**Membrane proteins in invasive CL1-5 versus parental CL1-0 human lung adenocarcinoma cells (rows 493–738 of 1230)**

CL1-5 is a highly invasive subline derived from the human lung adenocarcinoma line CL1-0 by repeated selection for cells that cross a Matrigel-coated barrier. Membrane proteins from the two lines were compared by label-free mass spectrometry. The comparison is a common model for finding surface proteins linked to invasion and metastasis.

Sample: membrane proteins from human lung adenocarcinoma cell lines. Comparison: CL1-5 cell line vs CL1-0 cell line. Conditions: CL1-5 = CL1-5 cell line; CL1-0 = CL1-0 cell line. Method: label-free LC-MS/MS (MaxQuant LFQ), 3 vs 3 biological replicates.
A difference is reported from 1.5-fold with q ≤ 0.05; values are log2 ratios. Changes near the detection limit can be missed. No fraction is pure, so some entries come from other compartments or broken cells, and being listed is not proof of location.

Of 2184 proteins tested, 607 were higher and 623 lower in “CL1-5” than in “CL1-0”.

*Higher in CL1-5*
BLTP2 – Bridge-like lipid transfer protein family member 2 [Q14667]; +1.6, 3/3 agree, q=5e-06
LGALS1 – Galectin-1 [P09382]; +1.6, 3/3 agree, q=1e-07
VPS35L – VPS35 endosomal protein-sorting factor-like [Q7Z3J2]; +1.6, 3/3 agree, q=3e-05
APLP2 – Amyloid beta precursor like protein 2 [Q06481]; +1.6, 3/3 agree, q=2e-06
BMPR1A/BMPR1B – Bone morphogenetic protein receptor type-1A [P36894]; +1.6, 3/3 agree, q=5e-05
SLC20A1 – Sodium-dependent phosphate transporter 1 [Q8WUM9]; +1.6, 3/3 agree, q=4e-07
APOL2 – Apolipoprotein L2 [Q9BQE5]; +1.6, 3/3 agree, q=2e-07
DHRS1 – Dehydrogenase/reductase SDR family member 1 [Q96LJ7]; +1.6, 3/3 agree, q=1e-05
JAK1 – Tyrosine-protein kinase JAK1 [P23458]; +1.6, 3/3 agree, q=4e-05
RETREG3 – Reticulophagy regulator 3 [Q86VR2]; +1.6, 3/3 agree, q=1e-07
GPR180 – Integral membrane protein GPR180 [Q86V85]; +1.6, 3/3 agree, q=4e-05
FSCN1 – Fascin [Q16658]; +1.6, 3/3 agree, q=4e-05
C6orf89 – Bombesin receptor-activated protein C6orf89 [Q6UWU4]; +1.5, 3/3 agree, q=5e-06
ACTR2 – Actin-related protein 2 [P61160]; +1.5, 3/3 agree, q=6e-06
GPD2 – Glycerol-3-phosphate dehydrogenase, mitochondrial [P43304]; +1.5, 3/3 agree, q=1e-08
RAB14 – Ras-related protein Rab-14 [P61106]; +1.5, 3/3 agree, q=2e-08
C2CD2L – Phospholipid transfer protein C2CD2L [O14523]; +1.5, 3/3 agree, q=2e-05
HSPA1A – Heat shock 70 kDa protein 1A/1B [V9GZ37]; +1.5, 3/3 agree, q=2e-08
TMED7/TICAM2 – Transmembrane emp24 domain-containing protein 7 [Q9Y3B3]; +1.5, 3/3 agree, q=5e-07
B3GAT3 – Galactosylgalactosylxylosylprotein 3-beta-glucuronosyltransferase 3 [O94766]; +1.5, 3/3 agree, q=5e-05
PRNP – Major prion protein [P04156]; +1.5, 3/3 agree, q=3e-05
ATG9A – Autophagy-related protein 9A [Q7Z3C6]; +1.5, 3/3 agree, q=1e-06
RRAGA/RRAGB – Ras-related GTP-binding protein A [Q7L523]; +1.5, 3/3 agree, q=9e-07
ESAM – Endothelial cell-selective adhesion molecule [Q96AP7]; +1.5, 3/3 agree, q=1e-05
MAN2A1 – Alpha-mannosidase 2 [Q16706]; +1.4, 3/3 agree, q=1e-06
VPS29 – Vacuolar protein sorting-associated protein 29 [Q9UBQ0]; +1.4, 3/3 agree, q=5e-05
DNAJC25 – DnaJ homolog subfamily C member 25 [Q9H1X3]; +1.4, 3/3 agree, q=0.0001
CLCC1 – Chloride channel CLIC-like protein 1 [Q96S66]; +1.4, 3/3 agree, q=1e-07
TRIM59 – Tripartite motif-containing protein 59 [Q8IWR1]; +1.4, 3/3 agree, q=0.0001
AMFR – E3 ubiquitin-protein ligase AMFR [Q9UKV5]; +1.4, 3/3 agree, q=1e-05
BNIP3L – BCL2/adenovirus E1B 19 kDa protein-interacting protein 3-like [O60238]; +1.4, 3/3 agree, q=0.0007
HTATIP2 – Protein HTATIP2 [Q9BUP3]; +1.4, 3/3 agree, q=7e-05
LRRC8C – Volume-regulated anion channel subunit LRRC8C [Q8TDW0]; +1.4, 3/3 agree, q=5e-05
SCPEP1 – Retinoid-inducible serine carboxypeptidase [Q9HB40]; +1.4, 3/3 agree, q=2e-06
PIGA – Phosphatidylinositol N-acetylglucosaminyltransferase subunit A [P37287]; +1.4, 3/3 agree, q=4e-05
ZDHHC6 – Palmitoyltransferase ZDHHC6 [Q9H6R6]; +1.4, 3/3 agree, q=2e-05
ACSL4 – Long-chain-fatty-acid--CoA ligase 4 [O60488]; +1.4, 3/3 agree, q=4e-05
AUP1 – Lipid droplet-regulating VLDL assembly factor AUP1 [Q9Y679]; +1.4, 3/3 agree, q=6e-08
LMNA – Prelamin-A/C [P02545]; +1.4, 3/3 agree, q=5e-05
ENO1 – Alpha-enolase [P06733]; +1.4, 3/3 agree, q=4e-08
PFKL – ATP-dependent 6-phosphofructokinase, liver type [P17858]; +1.4, 3/3 agree, q=0.0002
PROCR – Endothelial protein C receptor [Q9UNN8]; +1.4, 3/3 agree, q=7e-05
B4GALT3 – Beta-1,4-galactosyltransferase 3 [O60512]; +1.4, 3/3 agree, q=0.0009
HIGD1A/HIGD1C – HIG1 domain family member 1A, mitochondrial [Q9Y241]; +1.4, 3/3 agree, q=3e-06
DNAJC10 – DnaJ homolog subfamily C member 10 [Q8IXB1]; +1.4, 3/3 agree, q=2e-05
ACTR1A – Alpha-centractin [P61163]; +1.3, 3/3 agree, q=8e-05
TRIM32 – E3 ubiquitin-protein ligase TRIM32 [Q13049]; +1.3, 3/3 agree, q=0.005
YWHAZ – 14-3-3 protein zeta/delta [P63104]; +1.3, 3/3 agree, q=2e-06
STARD3 – StAR-related lipid transfer protein 3 [Q14849]; +1.3, 3/3 agree, q=0.003
NUS1 – Dehydrodolichyl diphosphate synthase complex subunit NUS1 [Q96E22]; +1.3, 3/3 agree, q=0.0002
CAV1 – Caveolin-1 [Q03135]; +1.3, 3/3 agree, q=1e-05
YIF1B – Protein YIF1B [Q5BJH7]; +1.3, 3/3 agree, q=9e-05
PRDX1 – Peroxiredoxin-1 [Q06830]; +1.3, 3/3 agree, q=4e-07
ANKH – Mineralization regulator ANKH [Q9HCJ1]; +1.3, 3/3 agree, q=2e-05
LPCAT1 – Lysophosphatidylcholine acyltransferase 1 [Q8NF37]; +1.3, 3/3 agree, q=6e-08
PTPN9 – Tyrosine-protein phosphatase non-receptor type 9 [P43378]; +1.3, 2/2 agree, q=0.001
ERGIC1 – Endoplasmic reticulum-Golgi intermediate compartment protein 1 [Q969X5]; +1.3, 3/3 agree, q=3e-06
DNAJC5 – DnaJ homolog subfamily C member 5 [Q9H3Z4]; +1.3, 3/3 agree, q=2e-06
DSP – Desmoplakin [P15924]; +1.3, 3/3 agree, q=0.0002
LPGAT1 – Acyl-CoA:lysophosphatidylglycerol acyltransferase 1 [Q92604]; +1.3, 3/3 agree, q=7e-07
ATP13A2 – Polyamine-transporting ATPase 13A2 [Q9NQ11]; +1.3, 3/3 agree, q=7e-07
TMEM65 – Transmembrane protein 65 [Q6PI78]; +1.3, 3/3 agree, q=6e-05
TOP2A – DNA topoisomerase 2-alpha [P11388]; +1.3, 3/3 agree, q=0.002
CHP1 – Calcineurin B homologous protein 1 [Q99653]; +1.3, 3/3 agree, q=9e-08
COL6A1 – Collagen alpha-1(VI) chain [P12109]; +1.3, 3/3 agree, q=0.01
DEGS1 – Sphingolipid delta(4)-desaturase DES1 [O15121]; +1.3, 3/3 agree, q=3e-06
RAB43 – Ras-related protein Rab-43 [Q86YS6]; +1.3, 3/3 agree, q=0.0007
NUCB1 – Nucleobindin-1 [Q02818]; +1.3, 3/3 agree, q=2e-06
CYRIB – CYFIP-related Rac1 interactor B [Q9NUQ9]; +1.3, 3/3 agree, q=2e-06
RRAGC/RRAGD – Ras-related GTP-binding protein C [Q9HB90]; +1.3, 3/3 agree, q=3e-06
NUDC – Nuclear migration protein nudC [Q9Y266]; +1.2, 3/3 agree, q=0.009
S100A10 – Protein S100-A10 [P60903]; +1.2, 3/3 agree, q=0.0004
DIAPH1 – Protein diaphanous homolog 1 [O60610]; +1.2, 3/3 agree, q=0.0001
SNX25 – Sorting nexin-25 [Q9H3E2]; +1.2, 3/3 agree, q=0.0008
TSPAN14 – Tetraspanin-14 [Q8NG11]; +1.2, 3/3 agree, q=2e-05
CACYBP – Calcyclin-binding protein [Q9HB71]; +1.2, 3/3 agree, q=4e-05
G6PC3 – Glucose-6-phosphatase 3 [Q9BUM1]; +1.2, 2/2 agree, q=0.0003
PRCP – Lysosomal Pro-X carboxypeptidase [P42785]; +1.2, 3/3 agree, q=4e-06
ALDOA – Fructose-bisphosphate aldolase A [P04075]; +1.2, 3/3 agree, q=6e-07
ABCE1 – ATP-binding cassette sub-family E member 1 [P61221]; +1.2, 3/3 agree, q=0.0005
CHST12 – Carbohydrate sulfotransferase 12 [Q9NRB3]; +1.2, 3/3 agree, q=0.009
TMEM120A – Transmembrane protein 120A [Q9BXJ8]; +1.2, 3/3 agree, q=4e-06
RAC1 – Ras-related C3 botulinum toxin substrate 1 [P63000]; +1.2, 3/3 agree, q=1e-07
SLC26A11 – Sodium-independent sulfate anion transporter [Q86WA9]; +1.2, 3/3 agree, q=1e-05
TMEM35B – Transmembrane protein 35B [Q8NCS4]; +1.2, 3/3 agree, q=9e-05
TMEM67 – Meckelin [Q5HYA8]; +1.2, 3/3 agree, q=0.0006
YKT6 – Synaptobrevin homolog YKT6 [O15498]; +1.2, 3/3 agree, q=0.0002
TM9SF3 – Transmembrane 9 superfamily member 3 [Q9HD45]; +1.2, 3/3 agree, q=2e-05
ATP11B – Phospholipid-transporting ATPase IF [Q9Y2G3]; +1.2, 3/3 agree, q=6e-07
ERLEC1 – Endoplasmic reticulum lectin 1 [Q96DZ1]; +1.2, 3/3 agree, q=1e-05
EEF1G – Elongation factor 1-gamma [P26641]; +1.2, 3/3 agree, q=3e-07
SNX19 – Sorting nexin-19 [Q92543]; +1.2, 3/3 agree, q=0.0008
GPI – Glucose-6-phosphate isomerase [P06744]; +1.2, 3/3 agree, q=3e-05
PNP – Purine nucleoside phosphorylase [P00491]; +1.2, 3/3 agree, q=0.0002
UBIAD1 – UbiA prenyltransferase domain-containing protein 1 [Q9Y5Z9]; +1.1, 3/3 agree, q=8e-05
KPNA2 – Importin subunit alpha-1 [P52292]; +1.1, 3/3 agree, q=0.001
RPS24 – Small ribosomal subunit protein eS24 [P62847]; +1.1, 3/3 agree, q=4e-07
PPIA – Peptidyl-prolyl cis-trans isomerase A [P62937]; +1.1, 3/3 agree, q=0.0003
MRPL49 – Large ribosomal subunit protein mL49 [Q13405]; +1.1, 3/3 agree, q=0.0001
ORMDL1 – ORM1-like protein 1 [Q9P0S3]; +1.1, 3/3 agree, q=7e-05
ECPAS – Proteasome adapter and scaffold protein ECM29 [Q5VYK3]; +1.1, 3/3 agree, q=0.0006
TELO2 – Telomere length regulation protein TEL2 homolog [Q9Y4R8]; +1.1, 3/3 agree, q=0.003
PXMP4 – Peroxisomal membrane protein 4 [Q9Y6I8]; +1.1, 3/3 agree, q=2e-06
EFR3A – Protein EFR3 homolog A [Q14156]; +1.1, 3/3 agree, q=3e-06
COPB1 – Coatomer subunit beta [P53618]; +1.1, 3/3 agree, q=4e-05
PDCD6IP – Programmed cell death 6-interacting protein [Q8WUM4]; +1.1, 3/3 agree, q=2e-06
PLSCR1 – Phospholipid scramblase 1 [O15162]; +1.1, 3/3 agree, q=0.0002
SPRY4 – Protein sprouty homolog 4 [Q9C004]; +1.1, 3/3 agree, q=1e-05
PDZD8 – PDZ domain-containing protein 8 [Q8NEN9]; +1.1, 3/3 agree, q=0.0004
CPOX – Oxygen-dependent coproporphyrinogen-III oxidase, mitochondrial [P36551]; +1.1, 3/3 agree, q=0.008
CFL1/CFL2 – Cofilin-1 [P23528]; +1.1, 3/3 agree, q=0.0003
ARL13B – ADP-ribosylation factor-like protein 13B [Q3SXY8]; +1.1, 3/3 agree, q=7e-05
HSP90AA1 – Heat shock protein HSP 90-alpha [P07900]; +1.1, 3/3 agree, q=4e-07
CTDNEP1 – CTD nuclear envelope phosphatase 1 [O95476]; +1.1, 3/3 agree, q=4e-05
FNDC3B – Fibronectin type III domain-containing protein 3B [Q53EP0]; +1.1, 3/3 agree, q=1e-06
RPL24 – Large ribosomal subunit protein eL24 [P83731]; +1.0, 3/3 agree, q=1e-07
GK/GK3 – Glycerol kinase [P32189]; +1.0, 3/3 agree, q=0.01
GOLIM4 – Golgi integral membrane protein 4 [O00461]; +1.0, 3/3 agree, q=9e-06
TAP2 – Antigen peptide transporter 2 [Q03519]; +1.0, 3/3 agree, q=2e-06
PFN1 – Profilin-1 [P07737]; +1.0, 3/3 agree, q=1e-05
CD81 – CD81 antigen [P60033]; +1.0, 3/3 agree, q=9e-05
PARK7 – Parkinson disease protein 7 [Q99497]; +1.0, 2/2 agree, q=0.001
ABCD3 – ATP-binding cassette sub-family D member 3 [P28288]; +1.0, 3/3 agree, q=1e-07

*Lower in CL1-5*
NDUFA12 – NADH dehydrogenase [ubiquinone] 1 alpha subcomplex subunit 12 [Q9UI09]; -1.7, 3/3 agree, q=3e-06
PSAP – Prosaposin [P07602]; -1.7, 3/3 agree, q=2e-05
SLC50A1 – Sugar transporter SWEET1 [Q9BRV3]; -1.7, 3/3 agree, q=3e-05
SCO2 – Protein SCO2 homolog, mitochondrial [O43819]; -1.7, 3/3 agree, q=3e-05
MTHFD1L – Monofunctional C1-tetrahydrofolate synthase, mitochondrial [Q6UB35]; -1.7, 3/3 agree, q=7e-05
MARS1 – Methionine--tRNA ligase, cytoplasmic [P56192]; -1.6, 3/3 agree, q=7e-06
ILF3 – Interleukin enhancer-binding factor 3 [Q12906]; -1.6, 3/3 agree, q=2e-05
ECH1 – Delta(3,5)-Delta(2,4)-dienoyl-CoA isomerase, mitochondrial [Q13011]; -1.6, 3/3 agree, q=2e-06
CTNNA1 – Catenin alpha-1 [P35221]; -1.6, 3/3 agree, q=0.007
FKBP8 – Peptidyl-prolyl cis-trans isomerase FKBP8 [Q14318]; -1.6, 3/3 agree, q=2e-07
GOT2 – Aspartate aminotransferase, mitochondrial [P00505]; -1.6, 3/3 agree, q=1e-05
ITGAV – Integrin alpha-V [P06756]; -1.6, 3/3 agree, q=9e-09
TRAP1 – Heat shock protein 75 kDa, mitochondrial [Q12931]; -1.6, 3/3 agree, q=6e-08
MT-CYB – Cytochrome b [P00156]; -1.6, 3/3 agree, q=5e-07
CNNM3 – Metal transporter CNNM3 [Q8NE01]; -1.6, 3/3 agree, q=1e-07
SUCLA2 – Succinate--CoA ligase [ADP-forming] subunit beta, mitochondrial [Q9P2R7]; -1.6, 2/2 agree, q=0.0003
CELSR1 – Cadherin EGF LAG seven-pass G-type receptor 1 [Q9NYQ6]; -1.6, 3/3 agree, q=0.002
SLC39A10 – Zinc transporter ZIP10 [Q9ULF5]; -1.6, 3/3 agree, q=0.0001
HAX1 – HCLS1-associated protein X-1 [O00165]; -1.6, 3/3 agree, q=2e-06
DDX21 – Nucleolar RNA helicase 2 [Q9NR30]; -1.5, 3/3 agree, q=7e-05
SURF1 – Surfeit locus protein 1 [Q15526]; -1.5, 2/2 agree, q=0.0002
PGAM5 – Serine/threonine-protein phosphatase PGAM5, mitochondrial [Q96HS1]; -1.5, 3/3 agree, q=6e-06
DDX17 – Probable ATP-dependent RNA helicase DDX17 [Q92841]; -1.5, 3/3 agree, q=3e-05
SRC – Proto-oncogene tyrosine-protein kinase Src [P12931]; -1.5, 3/3 agree, q=0.0003
FUS – RNA-binding protein FUS [P35637]; -1.5, 3/3 agree, q=3e-05
ITGB5 – Integrin beta-5 [P18084]; -1.5, 3/3 agree, q=9e-06
SLC25A12 – Electrogenic aspartate/glutamate antiporter SLC25A12, mitochondrial [O75746]; -1.5, 3/3 agree, q=2e-08
TIMM44 – Mitochondrial import inner membrane translocase subunit TIM44 [O43615]; -1.5, 3/3 agree, q=5e-06
SLC25A15 – Mitochondrial ornithine transporter 1 [Q9Y619]; -1.5, 3/3 agree, q=2e-06
TARS2 – Threonine--tRNA ligase, mitochondrial [Q9BW92]; -1.5, 2/2 agree, q=0.001
MERTK – Tyrosine-protein kinase Mer [Q12866]; -1.5, 3/3 agree, q=0.0007
SQOR – Sulfide:quinone oxidoreductase, mitochondrial [Q9Y6N5]; -1.5, 3/3 agree, q=1e-06
SEC16A – Protein transport protein Sec16A [O15027]; -1.5, 2/2 agree, q=0.0004
SNAP23 – Synaptosomal-associated protein 23 [O00161]; -1.5, 3/3 agree, q=2e-07
HADHB – Trifunctional enzyme subunit beta, mitochondrial [P55084]; -1.5, 3/3 agree, q=2e-06
PDIA3 – Protein disulfide-isomerase A3 [P30101]; -1.5, 3/3 agree, q=5e-08
FADS1 – Acyl-CoA (8-3)-desaturase [O60427]; -1.5, 3/3 agree, q=1e-07
PLPP1 – Phospholipid phosphatase 1 [O14494]; -1.5, 3/3 agree, q=0.0003
GLB1 – Beta-galactosidase [P16278]; -1.5, 3/3 agree, q=5e-07
SLC25A13 – Electrogenic aspartate/glutamate antiporter SLC25A13, mitochondrial [Q9UJS0]; -1.5, 3/3 agree, q=1e-08
IDH3A – Isocitrate dehydrogenase [NAD] subunit alpha, mitochondrial [P50213]; -1.5, 3/3 agree, q=1e-05
PDIA6 – Protein disulfide-isomerase A6 [Q15084]; -1.4, 3/3 agree, q=2e-08
CLN6 – Ceroid-lipofuscinosis neuronal protein 6 [Q9NWW5]; -1.4, 3/3 agree, q=1e-05
COMT – Catechol O-methyltransferase [P21964]; -1.4, 3/3 agree, q=5e-07
LARS1 – Leucine--tRNA ligase, cytoplasmic [Q9P2J5]; -1.4, 3/3 agree, q=5e-06
SLC16A1 – Monocarboxylate transporter 1 [P53985]; -1.4, 3/3 agree, q=4e-07
RDH13 – Retinol dehydrogenase 13 [Q8NBN7]; -1.4, 3/3 agree, q=0.0007
ADCY6 – Adenylate cyclase type 6 [O43306]; -1.4, 2/2 agree, q=0.0008
PARP16 – Protein mono-ADP-ribosyltransferase PARP16 [Q8N5Y8]; -1.4, 3/3 agree, q=0.0002
IARS1 – Isoleucine--tRNA ligase, cytoplasmic [P41252]; -1.4, 3/3 agree, q=5e-07
SLC25A22 – Mitochondrial glutamate carrier 1 [Q9H936]; -1.4, 3/3 agree, q=4e-07
SLC11A2 – Natural resistance-associated macrophage protein 2 [P49281]; -1.4, 3/3 agree, q=4e-06
ATP2B1 – Plasma membrane calcium-transporting ATPase 1 [P20020]; -1.4, 3/3 agree, q=4e-07
SRSF3/SRSF7 – Serine/arginine-rich splicing factor 3 [P84103]; -1.4, 2/2 agree, q=0.008
MT-CO1 – Cytochrome c oxidase subunit 1 [P00395]; -1.4, 3/3 agree, q=0.0005
QARS1 – Glutamine--tRNA ligase [P47897]; -1.4, 3/3 agree, q=2e-06
SPTAN1 – Spectrin alpha chain, non-erythrocytic 1 [Q13813]; -1.4, 3/3 agree, q=2e-06
SEPTIN2 – Septin-2 [Q15019]; -1.4, 3/3 agree, q=0.0002
ATP5PO – ATP synthase peripheral stalk subunit OSCP, mitochondrial [P48047]; -1.4, 3/3 agree, q=0.0004
SLC25A19 – Mitochondrial thiamine pyrophosphate carrier [Q9HC21]; -1.3, 3/3 agree, q=2e-06
APOOL – MICOS complex subunit MIC27 [Q6UXV4]; -1.3, 3/3 agree, q=6e-05
P4HB – Protein disulfide-isomerase [P07237]; -1.3, 3/3 agree, q=2e-08
COX4I1 – Cytochrome c oxidase subunit 4 isoform 1, mitochondrial [P13073]; -1.3, 3/3 agree, q=2e-08
DHODH – Dihydroorotate dehydrogenase (quinone), mitochondrial [Q02127]; -1.3, 3/3 agree, q=2e-07
FAR1 – Fatty acyl-CoA reductase 1 [Q8WVX9]; -1.3, 3/3 agree, q=3e-08
MRPL23 – Large ribosomal subunit protein uL23m [Q16540]; -1.3, 3/3 agree, q=2e-05
ALG11 – GDP-Man:Man(3)GlcNAc(2)-PP-Dol alpha-1,2-mannosyltransferase [Q2TAA5]; -1.3, 3/3 agree, q=9e-06
PSMC3 – 26S proteasome regulatory subunit 6A [P17980]; -1.3, 3/3 agree, q=2e-05
SPR – Sepiapterin reductase [P35270]; -1.3, 3/3 agree, q=0.0001
NPM1 – Nucleophosmin [P06748]; -1.3, 3/3 agree, q=1e-06
NDUFA8 – NADH dehydrogenase [ubiquinone] 1 alpha subcomplex subunit 8 [P51970]; -1.3, 3/3 agree, q=2e-06
CNNM1 – Metal transporter CNNM1 [Q9NRU3]; -1.3, 3/3 agree, q=0.004
NDUFC2/NDUFC2-KCTD14 – NADH dehydrogenase [ubiquinone] 1 subunit C2 [O95298]; -1.3, 3/3 agree, q=2e-05
CCNY – Cyclin-Y [Q8ND76]; -1.3, 2/2 agree, q=0.001
ATP5PD – ATP synthase peripheral stalk subunit d, mitochondrial [O75947]; -1.3, 3/3 agree, q=2e-07
GRAMD1A – Protein Aster-A [Q96CP6]; -1.3, 3/3 agree, q=0.002
ATP5MG – ATP synthase F(0) complex subunit g, mitochondrial [O75964]; -1.3, 3/3 agree, q=6e-08
ILVBL – 2-hydroxyacyl-CoA lyase 2 [A1L0T0]; -1.3, 3/3 agree, q=3e-08
ACBD5 – Acyl-CoA-binding domain-containing protein 5 [Q5T8D3]; -1.3, 3/3 agree, q=2e-06
NME3 – Nucleoside diphosphate kinase 3 [Q13232]; -1.3, 3/3 agree, q=1e-06
ATP5F1A – ATP synthase F(1) complex subunit alpha, mitochondrial [P25705]; -1.3, 3/3 agree, q=3e-08
CHCHD3 – MICOS complex subunit MIC19 [Q9NX63]; -1.3, 3/3 agree, q=1e-06
HNRNPH1/HNRNPH2 – Heterogeneous nuclear ribonucleoprotein H [P31943]; -1.3, 3/3 agree, q=1e-05
ULBP3 – UL16-binding protein 3 [Q9BZM4]; -1.3, 3/3 agree, q=0.0001
BAX – Apoptosis regulator BAX [Q07812]; -1.3, 3/3 agree, q=0.0004
SHMT2 – Serine hydroxymethyltransferase, mitochondrial [P34897]; -1.3, 3/3 agree, q=3e-07
SLC25A17 – Peroxisomal membrane protein PMP34 [O43808]; -1.3, 3/3 agree, q=7e-08
PLD1 – Phospholipase D1 [Q13393]; -1.3, 3/3 agree, q=0.0008
USP39 – Ubiquitin carboxyl-terminal hydrolase 39 [Q53GS9]; -1.3, 3/3 agree, q=0.003
CNTNAP1 – Contactin-associated protein 1 [P78357]; -1.3, 3/3 agree, q=3e-06
CAD – Multifunctional protein CAD [P27708]; -1.2, 3/3 agree, q=3e-07
AGPAT2 – 1-acyl-sn-glycerol-3-phosphate acyltransferase beta [O15120]; -1.2, 3/3 agree, q=1e-05
LRRC8B – Volume-regulated anion channel subunit LRRC8B [Q6P9F7]; -1.2, 2/2 agree, q=0.003
LONP1 – Lon protease homolog, mitochondrial [P36776]; -1.2, 3/3 agree, q=4e-05
LAMC1 – Laminin subunit gamma-1 [P11047]; -1.2, 2/2 agree, q=0.02
KARS1 – Lysine--tRNA ligase [Q15046]; -1.2, 3/3 agree, q=1e-05
INSR – Insulin receptor [P06213]; -1.2, 3/3 agree, q=2e-06
TMEM268 – Transmembrane protein 268 [Q5VZI3]; -1.2, 3/3 agree, q=0.005
NDUFA10 – NADH dehydrogenase [ubiquinone] 1 alpha subcomplex subunit 10, mitochondrial [O95299]; -1.2, 3/3 agree, q=9e-05
MT-ND4 – NADH-ubiquinone oxidoreductase chain 4 [P03905]; -1.2, 3/3 agree, q=2e-06
PDIA4 – Protein disulfide-isomerase A4 [P13667]; -1.2, 3/3 agree, q=5e-07
HSP90B1 – Endoplasmin [P14625]; -1.2, 3/3 agree, q=3e-08
AP2A1 – AP-2 complex subunit alpha-1 [O95782]; -1.2, 3/3 agree, q=1e-05
ATP5ME – ATP synthase F(0) complex subunit e, mitochondrial [P56385]; -1.2, 3/3 agree, q=4e-06
OCLN – Occludin [Q16625]; -1.2, 3/3 agree, q=0.0002
NDUFA11 – NADH dehydrogenase [ubiquinone] 1 alpha subcomplex subunit 11 [Q86Y39]; -1.2, 3/3 agree, q=4e-06
TMEM94 – Transmembrane protein 94 [Q12767]; -1.2, 3/3 agree, q=0.0006
NDUFB1 – NADH dehydrogenase [ubiquinone] 1 beta subcomplex subunit 1 [O75438]; -1.2, 3/3 agree, q=8e-06
NDUFV1 – NADH dehydrogenase [ubiquinone] flavoprotein 1, mitochondrial [P49821]; -1.2, 3/3 agree, q=0.0008
IMMT – MICOS complex subunit MIC60 [Q16891]; -1.2, 3/3 agree, q=3e-08
ACO2 – Aconitate hydratase, mitochondrial [Q99798]; -1.2, 3/3 agree, q=3e-06
TBL2 – Transducin beta-like protein 2 [Q9Y4P3]; -1.2, 3/3 agree, q=3e-07
TIMM29 – Mitochondrial import inner membrane translocase subunit Tim29 [Q9BSF4]; -1.2, 3/3 agree, q=1e-05
RAB3D – Ras-related protein Rab-3D [O95716]; -1.2, 3/3 agree, q=2e-06
TMEM237 – Transmembrane protein 237 [Q96Q45]; -1.2, 3/3 agree, q=0.001
HYOU1 – Hypoxia up-regulated protein 1 [Q9Y4L1]; -1.2, 3/3 agree, q=1e-06
RMDN3 – Regulator of microtubule dynamics protein 3 [Q96TC7]; -1.2, 3/3 agree, q=6e-06
MRPL38 – Large ribosomal subunit protein mL38 [Q96DV4]; -1.2, 3/3 agree, q=0.0005
CD276 – CD276 antigen [Q5ZPR3]; -1.2, 3/3 agree, q=4e-05
SFXN1 – Sideroflexin-1 [Q9H9B4]; -1.2, 3/3 agree, q=7e-08
PRDX4 – Peroxiredoxin-4 [Q13162]; -1.2, 3/3 agree, q=5e-06
LETM1 – Mitochondrial proton/calcium exchanger protein [O95202]; -1.2, 3/3 agree, q=5e-08
ENAH – Protein enabled homolog [Q8N8S7]; -1.2, 2/2 agree, q=0.005